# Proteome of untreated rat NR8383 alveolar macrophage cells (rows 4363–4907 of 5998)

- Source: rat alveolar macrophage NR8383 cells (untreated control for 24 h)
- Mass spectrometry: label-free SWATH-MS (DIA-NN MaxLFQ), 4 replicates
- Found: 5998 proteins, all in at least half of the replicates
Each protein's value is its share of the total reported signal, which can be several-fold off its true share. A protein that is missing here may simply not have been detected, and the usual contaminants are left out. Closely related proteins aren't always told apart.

Rnf114: 18 ppm; Gigyf1: 18 ppm; Adap1: 18 ppm; Mars2: 18 ppm; Anapc1: 18 ppm; Fam241a: 18 ppm; Sgpp1: 18 ppm; Srp9: 18 ppm; Sntb2: 18 ppm; Hddc2: 18 ppm.
Ostm1: 18 ppm; Crot: 18 ppm; Hps6: 18 ppm; Dnajc1: 18 ppm; Rreb1: 18 ppm; Eogt: 18 ppm; Med17: 18 ppm; Hypk: 18 ppm; Rnf7: 18 ppm; Med12: 17 ppm.
Gmpr: 17 ppm; Sacs: 17 ppm; Pyroxd2: 17 ppm; Pola1: 17 ppm; Prrc2b: 17 ppm; Dtymk: 17 ppm; Ciao2b: 17 ppm; Map4k4: 17 ppm; Hus1: 17 ppm; Lyplal1: 17 ppm.
Slc17a5: 17 ppm; Ifrd2: 17 ppm; Cdc40: 17 ppm; Guf1: 17 ppm; Otud6b: 17 ppm; Nup42: 17 ppm; Rpp25l: 17 ppm; Rab39a: 17 ppm; Rapgef1: 17 ppm; Iba57: 17 ppm.
Pls1: 17 ppm; Crtc1: 17 ppm; Ctdsp1: 17 ppm; Tp53bp1: 17 ppm; Gpat4: 17 ppm; Rrp1b: 17 ppm; Clstn1: 17 ppm; Riox2: 17 ppm; Ipo11-ps1: 17 ppm; Apobec1: 17 ppm.
Gtf2e1: 17 ppm; Fnip1: 17 ppm; Ncapd2: 17 ppm; Glmn: 17 ppm; Naa35: 17 ppm; Usp40: 17 ppm; Mon1b: 17 ppm; Arhgap6: 17 ppm; Ap4m1: 17 ppm; Rint1: 17 ppm.
Mtfp1: 17 ppm; Khdc4: 17 ppm; ENSRNOG00000063101: 17 ppm, found in 2 of 4; Tox4: 17 ppm; Mettl9: 17 ppm; Myef2: 17 ppm; Myo19: 17 ppm; Lonp2: 17 ppm; Micu2: 17 ppm; Il2rg: 17 ppm.
Rbm33: 17 ppm; Dop1b: 17 ppm; Rnf113a2: 17 ppm; Leng8: 17 ppm; Notch2: 17 ppm; Rin3: 17 ppm; Casp9: 17 ppm; Prl6a1: 17 ppm; Dpm3: 17 ppm; Clns1a: 17 ppm.
Tlr8: 17 ppm; Trappc10: 17 ppm; Endog: 17 ppm; Qsox2: 17 ppm; Mier1: 17 ppm; Man1b1: 17 ppm; Sap130: 17 ppm; Kat7: 17 ppm; Mib1: 17 ppm; Aar2: 17 ppm.
Bnip3: 17 ppm; Mgat2: 17 ppm; Ralgapa2: 17 ppm; Rusf1: 17 ppm; Wwp2: 17 ppm; Dph5: 17 ppm; Rnf181: 17 ppm; Dhx8: 17 ppm; Aldoart2: 17 ppm; Ogfod1: 17 ppm.
Nlrp3: 17 ppm; Arid3a: 17 ppm; Nmd3: 17 ppm; Use1: 17 ppm; Abl2: 17 ppm; Eral1: 17 ppm; Ppox: 17 ppm; Q6AXM9 (RNA ligase 1): 17 ppm, found in 3 of 4; N4bp1: 17 ppm; Rngtt: 17 ppm.
Zc3h7a: 17 ppm; Abcb10: 17 ppm; Nab1: 17 ppm; Ccnyl1: 17 ppm; Phip: 17 ppm; Mios: 17 ppm; Pfkfb3: 17 ppm; Pon3: 17 ppm; Antkmt: 17 ppm; Yif1a: 17 ppm.
Crlf2: 16 ppm; Ubac1: 16 ppm; Bpgm: 16 ppm; Mrpl27: 16 ppm; Gnpda2: 16 ppm; Nipbl: 16 ppm; Hras: 16 ppm; Bcl2l14: 16 ppm; Ibtk: 16 ppm; Unk: 16 ppm.
Tjap1: 16 ppm; Oasl2: 16 ppm; Yars2: 16 ppm; Rassf5: 16 ppm; Nbeal1: 16 ppm; Dph6: 16 ppm; Hmgcs1: 16 ppm; Naprt: 16 ppm; Mageb16: 16 ppm; Dtd1: 16 ppm.
Pak4: 16 ppm; Llgl1: 16 ppm; Rictor: 16 ppm; Ttc33: 16 ppm; Odf2: 16 ppm; LOC691141: 16 ppm; Banf1: 16 ppm; Wdr89: 16 ppm; Tle4: 16 ppm; Trim41: 16 ppm.
Fastkd2: 16 ppm; Yipf3: 16 ppm; Ddx55: 16 ppm; Tmcc1: 16 ppm; Depdc5: 16 ppm; Rpp40: 16 ppm; Prorsd1: 16 ppm; Pde4d: 16 ppm; Foxred1: 16 ppm; Thnsl1: 16 ppm.
Cnot4: 16 ppm; Soga3: 16 ppm; Ubp1: 16 ppm; Rnf126: 16 ppm; Rps6ka5: 16 ppm; Zgpat: 16 ppm; Myl12b: 16 ppm; Dennd2d: 16 ppm; Cd300lf: 16 ppm; Ap5b1: 16 ppm.
Erg28: 16 ppm; Lmf1: 16 ppm; Klra5: 16 ppm; Ikzf1: 16 ppm; Chd8: 16 ppm; Arl15: 16 ppm; Rbpj: 16 ppm; Mindy3: 16 ppm; Snx10: 16 ppm; Rtf2: 16 ppm.
Abcd4: 16 ppm; Ar: 16 ppm; Mtmr3: 16 ppm; Sike1: 16 ppm; Tssc4: 16 ppm; Slu7: 16 ppm; Txndc15: 16 ppm; Slfn4: 16 ppm; Strip2: 16 ppm; Ythdc2: 16 ppm.
Ppm1l: 16 ppm; Glod5: 16 ppm; Rps29: 16 ppm; LOC120102902: 16 ppm; Pogz: 16 ppm; Spen: 16 ppm; Otud3: 16 ppm, found in 3 of 4; Aagab: 16 ppm; Map7d1: 16 ppm; Isoc1: 16 ppm.
Agpat5: 16 ppm; Chid1: 16 ppm; Tdrd3: 16 ppm; Pisd: 16 ppm; Thada: 16 ppm; Oxnad1: 16 ppm; Alkbh6: 16 ppm; Pan3: 16 ppm; Tent4b: 16 ppm; Cdk13: 16 ppm.
Noc3l: 16 ppm; Ciao3: 16 ppm; Tmem176b: 16 ppm; Gfm2: 16 ppm; Ttc4: 15 ppm; Sec14l1: 15 ppm; Pafah2: 15 ppm; Rab3il1: 15 ppm; Atp2b4: 15 ppm; Esf1: 15 ppm.
Pkn2: 15 ppm; Prim2: 15 ppm; Mtif2: 15 ppm; Dgcr8: 15 ppm; Dcaf11: 15 ppm; Birc2: 15 ppm; Lin7c: 15 ppm; Wiz: 15 ppm; Pnpla2: 15 ppm; Gm56451: 15 ppm.
Smn1: 15 ppm; Mcoln2: 15 ppm; Smpd1: 15 ppm; Phf6: 15 ppm; Pcnp: 15 ppm; F8a1: 15 ppm; Rpp38: 15 ppm; Taf7: 15 ppm; Dtnbp1: 15 ppm; Hs2st1: 15 ppm.
Atp2b2: 15 ppm; Srp19: 15 ppm; Rsrc2: 15 ppm; Slc7a1: 15 ppm; Rxrb: 15 ppm; Abhd15: 15 ppm; Slc9a6: 15 ppm; Meak7: 15 ppm; Plin2: 15 ppm; Trmt10a: 15 ppm.
Armcx3: 15 ppm; Entpd5: 15 ppm; Prkx: 15 ppm; Prcc: 15 ppm; Cdk14: 15 ppm; Cfap36: 15 ppm; Cnot6l: 15 ppm; Uba7: 15 ppm; Katna1: 15 ppm; Plaur: 15 ppm.
Maco1: 15 ppm; Trim34: 15 ppm; Ikbke: 15 ppm; Hps3: 15 ppm; Atp6v1g1: 15 ppm; Hook2: 15 ppm; Metap1d: 15 ppm; Cbll1: 15 ppm; Lrrc41: 15 ppm; Paxbp1: 15 ppm.
Odad3: 15 ppm; Arl6ip4: 15 ppm; Tk2: 15 ppm; Rab12: 15 ppm; Tbc1d22b: 15 ppm; Map4k1: 15 ppm; Apba3: 15 ppm; Borcs7: 15 ppm; Tlk2: 15 ppm; Fer: 15 ppm.
Pik3r6: 15 ppm; Tor3a: 15 ppm; Gtf2h2: 15 ppm; Angel2: 15 ppm; Cutc: 15 ppm; Mapk8: 15 ppm; Pygm: 15 ppm; Ddx51: 15 ppm; Trappc14: 15 ppm; Maip1: 15 ppm.
C2: 15 ppm; Taf9: 15 ppm; Mfge8: 15 ppm; Ezh1: 15 ppm; Mrpl23: 15 ppm; Rnf130: 15 ppm; Ube2l6: 15 ppm; Pxn: 15 ppm; Ebna1bp2: 15 ppm; Sars2: 15 ppm.
Itm2c: 15 ppm; Brpf1: 15 ppm; Pofut2: 15 ppm; Brd9: 15 ppm; Cd274: 15 ppm; Abhd11: 15 ppm; Isca1: 15 ppm; Rdh14: 15 ppm; Fggy: 15 ppm; Qsox1: 15 ppm.
Elp5: 15 ppm; Uck1: 15 ppm; Rhoq: 14 ppm; Sharpin: 14 ppm; Ehmt1: 14 ppm; Afmid: 14 ppm; Pex26: 14 ppm; Nf1: 14 ppm; Mtr: 14 ppm; Wars2: 14 ppm.
Vars2: 14 ppm; Ndfip2: 14 ppm; Tmppe: 14 ppm; Trappc2b: 14 ppm; Eef1akmt1: 14 ppm; Mbnl1: 14 ppm; Champ1: 14 ppm; Hectd4: 14 ppm; Taf6l: 14 ppm; Rprd1a: 14 ppm.
Wdr6: 14 ppm; Dcp1b: 14 ppm; Hps5: 14 ppm; Ring1: 14 ppm; Erh: 14 ppm; Dhrs4: 14 ppm; Ssh3: 14 ppm; Haus8: 14 ppm, found in 3 of 4; Prorp: 14 ppm; Dennd1a: 14 ppm.
Riok1: 14 ppm; Fchsd1: 14 ppm; Nrbf2: 14 ppm; Slfn1: 14 ppm; Alg12: 14 ppm; Ctu1: 14 ppm; Madd: 14 ppm; Smim26: 14 ppm; Rprd2: 14 ppm; Zer1: 14 ppm.
Nktr: 14 ppm; Card14: 14 ppm; Fam177a1: 14 ppm; Efcab14: 14 ppm; Minpp1: 14 ppm; Tmem179b: 14 ppm; Kpna5: 14 ppm; Brat1: 14 ppm; Zmynd11: 14 ppm; Bltp3a: 14 ppm.
Zswim8: 14 ppm; Adat3: 14 ppm; RGD1563100: 14 ppm; Nadsyn1: 14 ppm; Ptgr1: 14 ppm; Nsun5: 14 ppm; Plekhm1: 14 ppm; Mrps28: 14 ppm; RGD1308134: 14 ppm; Nbr1: 14 ppm.
Lrsam1: 14 ppm; Gtf3c2: 14 ppm; Med23: 14 ppm; Ndufaf3: 14 ppm; Med4: 14 ppm; Jak2: 14 ppm; R3hcc1: 14 ppm; Fam133b: 14 ppm; Ripor1: 14 ppm; Rpl36: 14 ppm.
Qtrt2: 14 ppm; Marchf5: 14 ppm; Rfx1: 14 ppm; Hpf1: 14 ppm; Cdyl2: 14 ppm; Ifitm2: 14 ppm; Cyria: 14 ppm; Trappc6a: 14 ppm; Ubxn6: 14 ppm; Aamdc: 14 ppm.
Axin1: 14 ppm; Pik3cd: 14 ppm; Ercc6l: 14 ppm; Cfap298: 14 ppm; Med20: 14 ppm; Nudt1: 14 ppm; Ndufaf5: 14 ppm; Ano8: 14 ppm; Ipo13: 14 ppm; Pacc1: 14 ppm.
Enpp4: 14 ppm; Yrdc: 14 ppm; Zcchc17: 14 ppm; Ints15: 14 ppm; Mrpl47: 14 ppm; Ttc13: 14 ppm; Rtp4: 14 ppm; Fpgt: 14 ppm; Zdhhc5: 14 ppm; Golga7: 14 ppm.
Alg3: 14 ppm; Ccn3: 14 ppm; Slc8b1: 13 ppm; Usp32: 13 ppm; Rhoc: 13 ppm; Slc39a10: 13 ppm; Capn7: 13 ppm; Ttl: 13 ppm; Rab28: 13 ppm; Bap1: 13 ppm.
Nfkbib: 13 ppm; Xpo6: 13 ppm; Irf4: 13 ppm; Lrpap1: 13 ppm; Tom1l2: 13 ppm; Sult1c2a: 13 ppm; Mtg1: 13 ppm; Ilrun: 13 ppm; LOC102556043: 13 ppm; Grk6: 13 ppm.
Fchsd2: 13 ppm; Trem1: 13 ppm; Selenos: 13 ppm; Dnajc16: 13 ppm; Tent2: 13 ppm; Rrp8: 13 ppm; Ndufb7: 13 ppm; Hmg20a: 13 ppm; Tbc1d9: 13 ppm; Uimc1: 13 ppm.
Nek3: 13 ppm; Fli1: 13 ppm; Mak16: 13 ppm; Clcc1: 13 ppm; Bud23: 13 ppm; Pank4: 13 ppm; Tor2a: 13 ppm; Fam120b: 13 ppm; Runx1: 13 ppm; Elovl1: 13 ppm.
Cyp1a2: 13 ppm; Rexo4: 13 ppm; Paxx: 13 ppm; Tiam1: 13 ppm; Gtpbp2: 13 ppm; Slc7a6os: 13 ppm; Ubac2: 13 ppm; Hdac4: 13 ppm; Peds1: 13 ppm; Pus1: 13 ppm.
Fntb: 13 ppm; Naa30: 13 ppm; Sf3b6: 13 ppm; Fxn: 13 ppm; Plekha1: 13 ppm; Foxk2: 13 ppm; Pex16: 13 ppm; Ivns1abp: 13 ppm; Pex11b: 13 ppm; Mt-nd1: 13 ppm.
Dnajb2: 13 ppm; Tmem65: 13 ppm; Plekhm2: 13 ppm; RGD1564148: 13 ppm; Rasa2: 13 ppm; Alkbh5: 13 ppm; Zfyve21: 13 ppm; Orc4: 13 ppm; Fut11: 13 ppm; C9orf72: 13 ppm.
Tasor: 13 ppm; Chlsn: 13 ppm; Mapkap1: 13 ppm; Brd8: 13 ppm; Vsig8: 13 ppm; H6pd: 13 ppm; Nadk2: 13 ppm; Pcm1: 13 ppm; Nos2: 13 ppm; Rxra: 13 ppm.
RGD1560857: 13 ppm; Ndufaf2: 13 ppm; Rfc1: 13 ppm; Impdh1: 13 ppm, found in 3 of 4; Arid5b: 13 ppm; Ttc7b: 13 ppm; Katnb1: 13 ppm; Nod1: 13 ppm; Ehmt2: 13 ppm; Hdhd3: 13 ppm.
Capn5: 13 ppm; Zfp385a: 13 ppm; Rsf1: 13 ppm; Cpne8: 13 ppm; Ube2o: 13 ppm; Suz12: 13 ppm; Stim2: 13 ppm; Rad9a: 13 ppm; Nxn: 13 ppm; Zdhhc3: 13 ppm.
Mettl3: 13 ppm; Tulp3: 13 ppm; Itgb1bp1: 13 ppm; Slc7a2: 13 ppm; Smarca2: 13 ppm; Cops7b: 13 ppm; Stau2: 13 ppm; Cmpk2: 13 ppm; Itfg1: 13 ppm; Tubgcp4: 13 ppm.
Fbxo22: 13 ppm; Gtf2h1: 13 ppm; Tm2d3: 13 ppm; Pten: 13 ppm; Brd3: 13 ppm; Stk11: 13 ppm; Atxn3: 13 ppm; Vezf1: 13 ppm; Kif1c: 13 ppm; Zfp91: 13 ppm.
Mdc1: 13 ppm; Ppp1r12c: 13 ppm; Ino80c: 13 ppm; Flcn: 13 ppm; Slc35e1: 12 ppm; Add3: 12 ppm; Lrrtm4: 12 ppm; Kank1: 12 ppm; Sfr1: 12 ppm; Sh2b3: 12 ppm.
Irf2bp1: 12 ppm; Ralgdsl2: 12 ppm; Fyb1: 12 ppm; Eif2ak3: 12 ppm; Polr3h: 12 ppm.